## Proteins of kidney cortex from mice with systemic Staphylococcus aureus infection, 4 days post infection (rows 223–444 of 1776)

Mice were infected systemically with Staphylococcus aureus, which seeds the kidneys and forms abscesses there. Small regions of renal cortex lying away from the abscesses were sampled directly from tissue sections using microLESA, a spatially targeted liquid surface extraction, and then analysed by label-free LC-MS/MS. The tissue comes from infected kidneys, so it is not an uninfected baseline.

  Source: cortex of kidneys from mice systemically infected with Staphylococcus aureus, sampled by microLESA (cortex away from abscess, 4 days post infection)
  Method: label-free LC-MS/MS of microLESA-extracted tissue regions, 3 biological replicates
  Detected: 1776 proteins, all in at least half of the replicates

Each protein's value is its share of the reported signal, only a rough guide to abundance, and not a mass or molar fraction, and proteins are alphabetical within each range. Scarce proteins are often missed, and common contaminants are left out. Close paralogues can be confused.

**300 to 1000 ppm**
  Abhd14b
  Acads
  Aco1
  Acox1
  Acss1
  Acy3
  Aifm1
  Aldh7a1
  Asl
  Atp5pb
  Atp6v1g3
  Calm3/Calm2/Calm1
  Cdh16
  Clic1
  Cmpk1
  Cp
  Ctnna1
  Cttn
  Cycs
  Dlat
  Dlst
  Dpysl2
  Dync1h1
  Echs1
  Eef1d
  Eef2
  Esd
  Etfdh
  Fah
  Fkbp1a
  Fn1
  Gk
  Glyat
  Gpd1
  Gpi
  Gsn
  Gstp1
  H1-1
  H3c2/H3c1/H3-3a/…
  Hadh
  Hibadh
  Hmgb1
  Hnrnpm
  Hsd17b4
  Hspg2
  Idh3a
  Itih4
  Khsrp
  Lasp1
  Macroh2a1
  Map4
  Mapt
  Msra
  Myh11
  Nampt
  Ndufb8
  Ndufs1
  Ndufs4
  Ndufs6
  Nherf2
  Oat
  Pcca
  Pdap1
  Pdhb
  Pdia4
  Pgam1
  Prdx3
  Qdpr
  Rpl13
  Rpl17
  Rpl22
  Rpl3
  Rpl8
  Rpn1
  Rps27a/Uba52/Ubb/…
  Rps28
  Rps3a
  Rps6
  Rpsa
  Selenbp1/Selenbp2
  Sfn
  Sfxn1
  Slc25a3
  Tmpo
  Tpd52
  Tuba4a
  Tubb5
  Uba1
  Uqcrb
  Uqcrc1
  Vcl

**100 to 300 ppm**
  Abcg2
  Acot1
  Actn1
  Adk
  Ak3
  Akr1b1
  Aldh5a1
  Alyref
  Ank3
  Anp32a
  Anxa4
  Anxa6
  Apcs
  Arpc1b
  Atox1
  Atp5mg
  Atp5mk
  Bphl
  Calr
  Calu
  Capg
  Capza2
  Cbx3
  Ces1d
  Chdh
  Cisd1
  Cltb
  Clybl
  Col4a2
  Cotl1
  Cryl1
  Ctsd
  Cubn
  Dbt
  Ddah1
  Des
  Ech1
  Eif4a1
  Eif4b
  Eif5a
  Eif6
  Epb41
  Ephx2
  Fxyd2
  Gdi2
  Got1
  Gpx3
  Grhpr
  Hadhb
  Hdlbp
  Hnrnpa1
  Hnrnph1
  Hspa4
  Iqgap1
  Kars1
  Kgd4
  Kng1
  Lap3
  Lcp1
  Mccc1
  Mecp2
  Mtpn
  Mvp
  Myl12b
  Mylk
  Naca
  Ndufa4
  Ndufa8
  Ndufb3
  Ndufb7
  Nipbl
  Nucb1
  Pabpc1
  Parva
  Pbld1
  Pck1
  Pdcd6ip
  Pdia6
  Pecr
  Pgam2
  Pgd
  Phb1
  Ppa2
  Ppib
  Ppp1r12a
  Psma7
  Psme1
  Pter
  Q91V76 – Ester hydrolase C11orf54 homolog
  Rab14
  Rab6a
  Rack1
  Ran
  Rpl11
  Rpl13a
  Rpl21
  Rpl27
  Rpl31
  Rpl35
  Rpl5
  Rplp0
  Rps11
  Rps13
  Rps16
  Rps19
  Rps27l
  Rps4x
  Sarnp
  Sdhb
  Septin2
  Serpinh1
  Sfpq
  Shmt2
  Slc27a2
  Slc3a2
  Snx2
  Spr
  Srsf1
  St13
  Stip1
  Stmn1
  Sucla2
  Timm8a1
  Tmsb10
  Tns1
  Tpm2
  Trap1
  Tsc22d1
  Txn
  Ube2v1
  Uqcrfs1